# moaB Molybdenum cofactor biosynthesis protein B in Bacillus subtilis

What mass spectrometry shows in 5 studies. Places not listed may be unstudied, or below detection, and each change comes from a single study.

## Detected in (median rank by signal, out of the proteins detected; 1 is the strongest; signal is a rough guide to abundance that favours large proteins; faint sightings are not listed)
* cultured cells; rank 1000 of 1700 (4 studies, 670 to 1100)
* pellicle biofilm; rank 1300 of 2500 (1 study)

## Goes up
* 3% ethanol (60 min) vs untreated, in stressosome deletion strain [Bacillus subtilis PY79 cells with clean deletion of rsbRA-rsbS and all other stressosome components]: 1.5-fold (n=3)
* 3% ethanol (60 min) vs untreated, in rsbRA/rsbS stop-codon strain [Bacillus subtilis PY79 cells with stop codons in rsbRA and rsbS and deletion of other stressosome components]: 1.7-fold (n=3)

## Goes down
* ymcA deletion vs (p)ppGpp0 parent, late exponential phase [Bacillus subtilis 168 cells grown in LB]: 1.6-fold (n=4)